Title: Drosophila melanogaster Dmel\CG11975 – LD32381p [Q9VHJ2]

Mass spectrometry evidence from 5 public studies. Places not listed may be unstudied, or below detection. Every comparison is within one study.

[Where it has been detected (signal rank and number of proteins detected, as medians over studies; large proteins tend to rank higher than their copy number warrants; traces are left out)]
* prepupa  rank 380 of 6900 (1 study)
* head  rank 1800 of 5800 (2 studies, 480 to 3100)
* larva  rank 1900 of 5100 (2 studies, 570 to 3300)
* S2R+ cells  rank 1900 of 4200 (1 study)